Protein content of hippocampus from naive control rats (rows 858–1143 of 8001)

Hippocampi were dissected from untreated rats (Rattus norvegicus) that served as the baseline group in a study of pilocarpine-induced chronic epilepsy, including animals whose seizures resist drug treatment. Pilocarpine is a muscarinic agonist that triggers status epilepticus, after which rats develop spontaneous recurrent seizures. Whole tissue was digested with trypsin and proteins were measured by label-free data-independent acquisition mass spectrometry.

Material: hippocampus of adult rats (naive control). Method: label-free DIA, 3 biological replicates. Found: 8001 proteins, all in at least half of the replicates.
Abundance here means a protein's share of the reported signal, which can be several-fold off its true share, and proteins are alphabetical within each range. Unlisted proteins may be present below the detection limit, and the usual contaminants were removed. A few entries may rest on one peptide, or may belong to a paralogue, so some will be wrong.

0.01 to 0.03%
{"Gene name": "Abce1", "Description": "ATP-binding cassette sub-family E member 1"}
{"Gene name": "Abr", "Description": "Active breakpoint cluster region-related protein"}
{"Gene name": "Acad9", "Description": "Complex I assembly factor ACAD9, mitochondrial"}
{"Gene name": "Acadl", "Description": "Long-chain specific acyl-CoA dehydrogenase, mitochondrial"}
{"Gene name": "Acat2", "Description": "Acetyl-CoA acetyltransferase, cytosolic"}
{"Gene name": "Acly", "Description": "ATP-citrate synthase"}
{"Gene name": "Acsbg1", "Description": "Long-chain-fatty-acid--CoA ligase ACSBG1"}
{"Gene name": "Adap1", "Description": "ArfGAP with dual PH domains 1"}
{"Gene name": "Adprs", "Description": "ADP-ribosylhydrolase ARH3"}
{"Gene name": "Adss2", "Description": "Adenylosuccinate synthetase isozyme 2"}
{"Gene name": "Agap3", "Description": "Arf-GAP with GTPase, ANK repeat and PH domain-containing protein 3"}
{"Gene name": "Ahsa1", "Description": "Activator of 90 kDa heat shock protein ATPase homolog 1"}
{"Gene name": "Ak4", "Description": "Adenylate kinase 4, mitochondrial"}
{"Gene name": "Ak5", "Description": "Adenylate kinase isoenzyme 5"}
{"Gene name": "Akr1b7", "Description": "Aldo-keto reductase family 1 member B7"}
{"Gene name": "Aldh9a1", "Description": "4-trimethylaminobutyraldehyde dehydrogenase"}
{"Gene name": "Ank3", "Description": "Ankyrin-3"}
{"Gene name": "Anp32b", "Description": "Acidic leucine-rich nuclear phosphoprotein 32 family member B"}
{"Gene name": "Anxa3", "Description": "Annexin A3"}
{"Gene name": "Ap1g1", "Description": "AP-1 complex subunit gamma"}
{"Gene name": "Ap3d1", "Description": "AP-3 complex subunit delta-1"}
{"Gene name": "Arhgap1", "Description": "Rho GTPase activating protein 1"}
{"Gene name": "Arhgef7", "Description": "Rho guanine nucleotide exchange factor 7"}
{"Gene name": "Arl4c", "Description": "ADP ribosylation factor like GTPase 4C"}
{"Gene name": "Arl8a", "Description": "Similar to ADP-ribosylation factor-like 10B (Predicted)"}
{"Gene name": "Arpc5", "Description": "Actin-related protein 2/3 complex subunit 5"}
{"Gene name": "Atp1b3", "Description": "Sodium/potassium-transporting ATPase subunit beta-3"}
{"Gene name": "Atp2b3", "Description": "Plasma membrane calcium-transporting ATPase 3"}
{"Gene name": "Atp6ap2", "Description": "Renin receptor"}
{"Gene name": "Atp8a1", "Description": ""}
{"Gene name": "Bcas1", "Description": "Brain enriched myelin associated protein 1"}
{"Gene name": "Bdh1", "Description": "D-beta-hydroxybutyrate dehydrogenase, mitochondrial"}
{"Gene name": "Bpnt1", "Description": "3'(2'),5'-bisphosphate nucleotidase 1"}
{"Gene name": "Brk1", "Description": "Protein BRICK1"}
{"Gene name": "Cacna2d2", "Description": "Voltage-dependent calcium channel subunit alpha-2/delta-2"}
{"Gene name": "Cacnb1", "Description": "Voltage-dependent L-type calcium channel subunit beta-1"}
{"Gene name": "Calb2", "Description": "Calretinin"}
{"Gene name": "Camk1", "Description": "Calcium/calmodulin-dependent protein kinase type 1"}
{"Gene name": "Camk4", "Description": "Calcium/calmodulin-dependent protein kinase type IV"}
{"Gene name": "Capn2", "Description": "Calpain-2 catalytic subunit"}
{"Gene name": "Capns1", "Description": "Calpain small subunit 1"}
{"Gene name": "Capza1", "Description": "F-actin-capping protein subunit alpha-1"}
{"Gene name": "Cask", "Description": "Peripheral plasma membrane protein CASK"}
{"Gene name": "Cbr1", "Description": "Carbonyl reductase [NADPH] 1"}
{"Gene name": "Cbs", "Description": "Cystathionine beta-synthase"}
{"Gene name": "Cds2", "Description": "Phosphatidate cytidylyltransferase 2"}
{"Gene name": "Celf2", "Description": "CUGBP Elav-like family member 2"}
{"Gene name": "Chchd3", "Description": "Coiled-coil-helix-coiled-coil-helix domain containing 3"}
{"Gene name": "Chmp4b", "Description": "Charged multivesicular body protein 4B"}
{"Gene name": "Chmp5", "Description": "Charged multivesicular body protein 5"}
{"Gene name": "Cops6", "Description": "COP9 signalosome complex subunit 6"}
{"Gene name": "Coro1b", "Description": "Coronin-1B"}
{"Gene name": "Coro1c", "Description": "Coronin"}
{"Gene name": "Ctbp1", "Description": "C-terminal-binding protein 1"}
{"Gene name": "Ctnna2", "Description": "Catenin alpha-2"}
{"Gene name": "Cttn", "Description": "Src substrate cortactin"}
{"Gene name": "Cyria", "Description": "Uncharacterized protein RGD1305961_predicted"}
{"Gene name": "Dbnl", "Description": "Drebrin-like protein"}
{"Gene name": "Dctn3", "Description": "RCG55152, isoform CRA_a"}
{"Gene name": "Dlg3", "Description": "Disks large homolog 3"}
{"Gene name": "Dlgap3", "Description": "Disks large-associated protein 3"}
{"Gene name": "Dpp3", "Description": "Dipeptidyl peptidase 3"}
{"Gene name": "Dst", "Description": "Dystonin"}
{"Gene name": "Dtd1", "Description": "D-aminoacyl-tRNA deacylase"}
{"Gene name": "Dusp3", "Description": "Dual specificity protein phosphatase"}
{"Gene name": "Eci1", "Description": "Enoyl-CoA delta isomerase 1, mitochondrial"}
{"Gene name": "Ehd3", "Description": "EH domain-containing protein 3"}
{"Gene name": "Eif4b", "Description": "Eukaryotic translation initiation factor 4B"}
{"Gene name": "Eif4h", "Description": "Eukaryotic translation initiation factor 4H"}
{"Gene name": "Elob", "Description": "Elongin-B"}
{"Gene name": "Enpp6", "Description": "Glycerophosphocholine cholinephosphodiesterase ENPP6"}
{"Gene name": "Epn1", "Description": "Epsin-1"}
{"Gene name": "Eprs1", "Description": "Bifunctional glutamate/proline--tRNA ligase"}
{"Gene name": "Esd", "Description": "S-formylglutathione hydrolase"}
{"Gene name": "Etfa", "Description": "Electron transfer flavoprotein subunit alpha, mitochondrial"}
{"Gene name": "Exoc4", "Description": "Exocyst complex component 4"}
{"Gene name": "Ezr", "Description": "Ezrin"}
{"Gene name": "Farp1", "Description": "FERM, ARHGEF and pleckstrin domain-containing protein 1"}
{"Gene name": "Fbxo2", "Description": "F-box protein 2"}
{"Gene name": "Flot2", "Description": "Flotillin-2"}
{"Gene name": "Fmn2", "Description": "Formin 2"}
{"Gene name": "Fn3krp", "Description": "protein-ribulosamine 3-kinase"}
{"Gene name": "Gabbr2", "Description": "Gamma-aminobutyric acid type B receptor subunit 2"}
{"Gene name": "Gabra1", "Description": "Gamma-aminobutyric acid receptor subunit alpha-1"}
{"Gene name": "Gad1", "Description": "Glutamate decarboxylase 1"}
{"Gene name": "Gars1", "Description": "Glycine--tRNA ligase"}
{"Gene name": "Gdap1", "Description": "Ganglioside-induced differentiation-associated protein 1"}
{"Gene name": "Gdap1l1", "Description": "Ganglioside-induced differentiation-associated protein 1-like 1 (Predicted)"}
{"Gene name": "Get3", "Description": "ATPase Get3"}
{"Gene name": "Git1", "Description": "ARF GTPase-activating protein GIT1"}
{"Gene name": "Glod4", "Description": "Glyoxalase domain-containing protein 4"}
{"Gene name": "Gnas", "Description": "Guanine nucleotide-binding protein G(s) subunit alpha isoforms short"}
{"Gene name": "Gpr158", "Description": "Metabotropic glycine receptor"}
{"Gene name": "Gria3", "Description": "Glutamate receptor 3"}
{"Gene name": "Grin1", "Description": "Glutamate receptor ionotropic, NMDA 1"}
{"Gene name": "Gsk3b", "Description": "Glycogen synthase kinase-3 beta"}
{"Gene name": "Gsta4", "Description": "Glutathione S-transferase alpha-4"}
{"Gene name": "H2az1", "Description": "Histone H2A.Z"}
{"Gene name": "Hacd3", "Description": "Very-long-chain (3R)-3-hydroxyacyl-CoA dehydratase"}
{"Gene name": "Hadha", "Description": "Trifunctional enzyme subunit alpha, mitochondrial"}
{"Gene name": "Hadhb", "Description": "Trifunctional enzyme subunit beta, mitochondrial"}
{"Gene name": "Hagh", "Description": "Hydroxyacylglutathione hydrolase, mitochondrial"}
{"Gene name": "Has1", "Description": "Hyaluronan synthase 1"}
{"Gene name": "Hpcal4", "Description": "Hippocalcin-like protein 4"}
{"Gene name": "Iars2", "Description": "Isoleucine--tRNA ligase, mitochondrial"}
{"Gene name": "Idh1", "Description": "Isocitrate dehydrogenase [NADP] cytoplasmic"}
{"Gene name": "Iqsec1", "Description": "IQ motif and SEC7 domain-containing protein 1"}
{"Gene name": "Itpka", "Description": "Inositol-trisphosphate 3-kinase A"}
{"Gene name": "Ivd", "Description": "Isovaleryl-CoA dehydrogenase, mitochondrial"}
{"Gene name": "Kcnab2", "Description": "Voltage-gated potassium channel subunit beta-2"}
{"Gene name": "Kctd16", "Description": ""}
{"Gene name": "Kgd4", "Description": "RCG44686, isoform CRA_a"}
{"Gene name": "Khdrbs1", "Description": "KH domain-containing, RNA-binding, signal transduction-associated protein 1"}
{"Gene name": "Khdrbs3", "Description": "KH domain-containing, RNA-binding, signal transduction-associated protein 3"}
{"Gene name": "Kras", "Description": "GTPase KRas"}
{"Gene name": "L1cam", "Description": "Neural cell adhesion molecule L1"}
{"Gene name": "Lgalsl", "Description": "Galectin"}
{"Gene name": "Lhpp", "Description": "Phospholysine phosphohistidine inorganic pyrophosphate phosphatase"}
{"Gene name": "Lmna", "Description": "Prelamin-A/C"}
{"Gene name": "Lonp1", "Description": "Lon protease homolog, mitochondrial"}
{"Gene name": "Luzp1", "Description": "Leucine zipper protein 1"}
{"Gene name": "Lynx1", "Description": "Ly-6/neurotoxin-like protein 1"}
{"Gene name": "Lypla2", "Description": "Acyl-protein thioesterase 2"}
{"Gene name": "Macroh2a1", "Description": "Core histone macro-H2A.1"}
{"Gene name": "Mal2", "Description": "Mal, T-cell differentiation protein 2"}
{"Gene name": "Map2k4", "Description": "Dual specificity mitogen-activated protein kinase kinase 4"}
{"Gene name": "Mapk10", "Description": "Mitogen-activated protein kinase 10"}
{"Gene name": "Mapk3", "Description": "Mitogen-activated protein kinase 3"}
{"Gene name": "Mapre1", "Description": "Microtubule-associated protein RP/EB family member 1"}
{"Gene name": "Mark2", "Description": "Serine/threonine-protein kinase MARK2"}
{"Gene name": "Mars1", "Description": "Methionine--tRNA ligase, cytoplasmic"}
{"Gene name": "Me3", "Description": "Malic enzyme"}
{"Gene name": "Myh14", "Description": "Myosin heavy chain 14"}
{"Gene name": "Myh9", "Description": "Myosin-9"}
{"Gene name": "Naca", "Description": "Nascent polypeptide associated complex subunit alpha"}
{"Gene name": "Nap1l4", "Description": "Nucleosome assembly protein 1-like 4"}
{"Gene name": "Ncam2", "Description": "Neural cell adhesion molecule 2"}
{"Gene name": "Ndrg3", "Description": "Protein NDRG3"}
{"Gene name": "Ndufa5", "Description": "NADH dehydrogenase [ubiquinone] 1 alpha subcomplex subunit 5"}
{"Gene name": "Ndufb7", "Description": "NADH dehydrogenase [ubiquinone] 1 beta subcomplex subunit 7"}
{"Gene name": "Ndufs7", "Description": "NADH dehydrogenase [ubiquinone] iron-sulfur protein 7, mitochondrial"}
{"Gene name": "Ngef", "Description": "Ephexin-1"}
{"Gene name": "Nlgn2", "Description": "Neuroligin-2"}
{"Gene name": "Nono", "Description": "Non-POU domain-containing octamer-binding protein"}
{"Gene name": "Npm1", "Description": "Nucleophosmin"}
{"Gene name": "Nptx1", "Description": "Neuronal pentraxin-1"}
{"Gene name": "Nptxr", "Description": "Neuronal pentraxin receptor"}
{"Gene name": "Nrxn1", "Description": "Neurexin-1"}
{"Gene name": "Nt5c2", "Description": "Cytosolic purine 5'-nucleotidase"}
{"Gene name": "Nudt3", "Description": "Diphosphoinositol polyphosphate phosphohydrolase 1"}
{"Gene name": "Ogdhl", "Description": "2-oxoglutarate dehydrogenase-like, mitochondrial"}
{"Gene name": "Ogt", "Description": "UDP-N-acetylglucosamine--peptide N-acetylglucosaminyltransferase 110 kDa subunit"}
{"Gene name": "Ola1", "Description": "Obg-like ATPase 1"}
{"Gene name": "Opa1", "Description": "Dynamin-like GTPase OPA1, mitochondrial"}
{"Gene name": "Oxr1", "Description": "Oxidation resistance protein 1"}
{"Gene name": "Oxsr1", "Description": "Serine/threonine-protein kinase OSR1"}
{"Gene name": "Pccb", "Description": "Propionyl-CoA carboxylase beta chain, mitochondrial"}
{"Gene name": "Pcdh1", "Description": "Protocadherin 1"}
{"Gene name": "Pcyox1", "Description": "Prenylcysteine oxidase 1"}
{"Gene name": "Pdcd6", "Description": "Programmed cell death protein 6"}
{"Gene name": "Pdhx", "Description": "Dihydrolipoamide acetyltransferase component of pyruvate dehydrogenase complex"}
{"Gene name": "Pdia6", "Description": "Protein disulfide-isomerase A6"}
{"Gene name": "Pdk3", "Description": "Protein-serine/threonine kinase"}
{"Gene name": "Pfdn2", "Description": "Prefoldin subunit 2"}
{"Gene name": "Pfkl", "Description": "ATP-dependent 6-phosphofructokinase, liver type"}
{"Gene name": "Pgd", "Description": "6-phosphogluconate dehydrogenase, decarboxylating"}
{"Gene name": "Pgls", "Description": "6-phosphogluconolactonase"}
{"Gene name": "Pgm2l1", "Description": "RCG40012, isoform CRA_a"}
{"Gene name": "Phgdh", "Description": "D-3-phosphoglycerate dehydrogenase"}
{"Gene name": "Phpt1", "Description": "14 kDa phosphohistidine phosphatase"}
{"Gene name": "Pip4k2b", "Description": "Phosphatidylinositol 5-phosphate 4-kinase type-2 beta"}
{"Gene name": "Pithd1", "Description": "PITH domain-containing protein 1"}
{"Gene name": "Pld3", "Description": "5'-3' exonuclease PLD3"}
{"Gene name": "Plxna4", "Description": "Plexin-A4"}
{"Gene name": "Pnp", "Description": "Purine nucleoside phosphorylase"}
{"Gene name": "Pnpla6", "Description": "lysophospholipase"}
{"Gene name": "Ppfia3", "Description": "Liprin-alpha-3"}
{"Gene name": "Ppib", "Description": "Peptidyl-prolyl cis-trans isomerase B"}
{"Gene name": "Ppp1r9a", "Description": "Neurabin-1"}
{"Gene name": "Ppp2r5b", "Description": "Serine/threonine-protein phosphatase 2A 56 kDa regulatory subunit beta isoform"}
{"Gene name": "Ppp2r5c", "Description": ""}
{"Gene name": "Ppp2r5d", "Description": "Serine/threonine-protein phosphatase 2A 56 kDa regulatory subunit"}
{"Gene name": "Prepl", "Description": "Prolyl endopeptidase-like"}
{"Gene name": "Prkar1a", "Description": "cAMP-dependent protein kinase type I-alpha regulatory subunit"}
{"Gene name": "Prkar2a", "Description": "cAMP-dependent protein kinase type II-alpha regulatory subunit"}
{"Gene name": "Prmt5", "Description": "Protein arginine N-methyltransferase 5"}
{"Gene name": "Prnp", "Description": "Major prion protein"}
{"Gene name": "Prps2", "Description": "Ribose-phosphate pyrophosphokinase 2"}
{"Gene name": "Prpsap2", "Description": "Phosphoribosyl pyrophosphate synthase-associated protein 2"}
{"Gene name": "Prrt3", "Description": "Similar to RIKEN cDNA B230206N24 (Predicted), isoform CRA_a"}
{"Gene name": "Psma4", "Description": "Proteasome subunit alpha type-4"}
{"Gene name": "Psma5", "Description": "Proteasome subunit alpha type-5"}
{"Gene name": "Psmb2", "Description": "Proteasome subunit beta type-2"}
{"Gene name": "Psmb4", "Description": "Proteasome subunit beta type-4"}
{"Gene name": "Psmb7", "Description": "Proteasome subunit beta type-7"}
{"Gene name": "Psmc1", "Description": "26S proteasome regulatory subunit 4"}
{"Gene name": "Psmd12", "Description": "26S proteasome non-ATPase regulatory subunit 12"}
{"Gene name": "Psmd13", "Description": "26S proteasome non-ATPase regulatory subunit 13"}
{"Gene name": "Psmd8", "Description": "26S proteasome non-ATPase regulatory subunit 8"}
{"Gene name": "Psme1", "Description": "Proteasome activator complex subunit 1"}
{"Gene name": "Ptms", "Description": "Parathymosin"}
{"Gene name": "Ptprd", "Description": ""}
{"Gene name": "Purb", "Description": "Transcriptional regulator protein Pur-beta"}
{"Gene name": "Pvalb", "Description": "Parvalbumin alpha"}
{"Gene name": "Rab18", "Description": "Ras-related protein Rab-18"}
{"Gene name": "Rab1b", "Description": "Ras-related protein Rab-1B"}
{"Gene name": "Rab21", "Description": "Ras-related protein Rab-21"}
{"Gene name": "Rab2b", "Description": "small monomeric GTPase"}
{"Gene name": "Rabggta", "Description": "Geranylgeranyl transferase type-2 subunit alpha"}
{"Gene name": "Rabl6", "Description": "Rab-like protein 6"}
{"Gene name": "Ranbp1", "Description": "Ran-specific GTPase-activating protein"}
{"Gene name": "Rars1", "Description": "Arginine--tRNA ligase, cytoplasmic"}
{"Gene name": "Rb1cc1", "Description": "RB1-inducible coiled-coil protein 1"}
{"Gene name": "Rbmx", "Description": "RNA-binding motif protein, X chromosome"}
{"Gene name": "Reep5", "Description": "Receptor expression-enhancing protein 5"}
{"Gene name": "Rhog", "Description": "Rho-related GTP-binding protein RhoG"}
{"Gene name": "Rida", "Description": "2-iminobutanoate/2-iminopropanoate deaminase"}
{"Gene name": "Rpl11", "Description": "Large ribosomal subunit protein uL5"}
{"Gene name": "Rpl15", "Description": "Large ribosomal subunit protein eL15"}
{"Gene name": "Rpl18", "Description": "Large ribosomal subunit protein eL18"}
{"Gene name": "Rpl27", "Description": "Large ribosomal subunit protein eL27"}
{"Gene name": "Rpl31", "Description": "Large ribosomal subunit protein eL31"}
{"Gene name": "Rpl34", "Description": "Large ribosomal subunit protein eL34"}
{"Gene name": "Rpl35a", "Description": "Large ribosomal subunit protein eL33"}
{"Gene name": "Rpl5", "Description": "Large ribosomal subunit protein uL18"}
{"Gene name": "Rpl8", "Description": "Large ribosomal subunit protein uL2"}
{"Gene name": "Rplp0", "Description": "Large ribosomal subunit protein uL10"}
{"Gene name": "Rps10", "Description": "Small ribosomal subunit protein eS10"}
{"Gene name": "Rps11", "Description": "Small ribosomal subunit protein uS17"}
{"Gene name": "Rps15a", "Description": "Small ribosomal subunit protein uS8"}
{"Gene name": "Rps15a-ps3", "Description": ""}
{"Gene name": "Rps27", "Description": "Small ribosomal subunit protein eS27"}
{"Gene name": "Rps6", "Description": "Small ribosomal subunit protein eS6"}
{"Gene name": "Rps7", "Description": "Small ribosomal subunit protein eS7"}
{"Gene name": "Rtca", "Description": "RNA 3'-terminal phosphate cyclase"}
{"Gene name": "Rtraf", "Description": "RNA transcription, translation and transport factor protein"}
{"Gene name": "Sacs", "Description": "Sacsin molecular chaperone"}
{"Gene name": "Scamp1", "Description": "Secretory carrier-associated membrane protein 1"}
{"Gene name": "Scn1b", "Description": "Sodium channel regulatory subunit beta-1"}
{"Gene name": "Sec14l2", "Description": "SEC14-like protein 2"}
{"Gene name": "Sec22b", "Description": "Vesicle-trafficking protein SEC22b"}
{"Gene name": "Septin2", "Description": "Septin-2"}
{"Gene name": "Septin4", "Description": "Septin-4"}
{"Gene name": "Septin9", "Description": "Septin-9"}
{"Gene name": "Sgta", "Description": "Small glutamine-rich tetratricopeptide repeat-containing protein alpha"}
{"Gene name": "Slc1a4", "Description": "Amino acid transporter"}
{"Gene name": "Slc27a1", "Description": "Long-chain fatty acid transport protein 1"}
{"Gene name": "Slc4a10", "Description": "Sodium-driven chloride bicarbonate exchanger"}
{"Gene name": "Smap1", "Description": "Small ArfGAP 1"}
{"Gene name": "Smu1", "Description": "WD40 repeat-containing protein SMU1"}
{"Gene name": "Snx27", "Description": "Sorting nexin-27"}
{"Gene name": "Srr", "Description": "Serine racemase"}
{"Gene name": "Srsf1", "Description": "Serine/arginine-rich splicing factor 1"}
{"Gene name": "Srsf4", "Description": "Similar to Sfrs4 protein (Predicted)"}
{"Gene name": "St13", "Description": "Hsc70-interacting protein"}
{"Gene name": "Stxbp3", "Description": "Syntaxin binding protein 3"}
{"Gene name": "Sub1", "Description": "Activated RNA polymerase II transcriptional coactivator p15"}
{"Gene name": "Syt3", "Description": "Synaptotagmin-3"}
{"Gene name": "Tardbp", "Description": "TAR DNA-binding protein 43"}
{"Gene name": "Tbca", "Description": "Tubulin-specific chaperone A"}
{"Gene name": "Tecr", "Description": "Very-long-chain enoyl-CoA reductase"}
{"Gene name": "Them4", "Description": "Acyl-coenzyme A thioesterase THEM4"}
{"Gene name": "Timm10", "Description": "Mitochondrial import inner membrane translocase subunit Tim10"}
{"Gene name": "Tln2", "Description": ""}
{"Gene name": "Tmem121b", "Description": "Transmembrane protein 121B"}
{"Gene name": "Tollip", "Description": "Toll-interacting protein"}
{"Gene name": "Tpbg", "Description": "Trophoblast glycoprotein"}
{"Gene name": "Tpm1", "Description": "Tropomyosin alpha-1 chain"}
{"Gene name": "Tpt1", "Description": "Translationally-controlled tumor protein"}
{"Gene name": "Trap1", "Description": "Heat shock protein 75 kDa, mitochondrial"}
{"Gene name": "Tsc22d1", "Description": "TSC22 domain family protein 1"}
{"Gene name": "Tsr2", "Description": "Pre-rRNA-processing protein TSR2 homolog"}
{"Gene name": "Txnrd1", "Description": "Thioredoxin reductase 1, cytoplasmic"}
{"Gene name": "Ube2m", "Description": "Charged multivesicular body protein 2A"}
{"Gene name": "Ubqln2", "Description": "Ubiquilin 2 (Predicted)"}
{"Gene name": "Ugp2", "Description": "UTP--glucose-1-phosphate uridylyltransferase"}
{"Gene name": "Vapb", "Description": "Vesicle-associated membrane protein-associated protein B"}
{"Gene name": "Vat1", "Description": "Synaptic vesicle membrane protein VAT-1 homolog"}
{"Gene name": "Vps35", "Description": "Vacuolar protein sorting-associated protein 35"}
{"Gene name": "Vti1b", "Description": "Vesicle transport through interaction with t-SNAREs homolog 1B"}
{"Gene name": "Wars1", "Description": "Tryptophan--tRNA ligase, cytoplasmic"}
{"Gene name": "Wasf1", "Description": "Actin-binding protein WASF1"}
{"Gene name": "Wbp2", "Description": "WW domain-binding protein 2"}
{"Gene name": "Wdr37", "Description": "WD repeat-containing protein 37"}
{"Gene name": "Ykt6", "Description": "Synaptobrevin homolog YKT6"}
{"Gene name": "Ythdc2", "Description": "3'-5' RNA helicase YTHDC2"}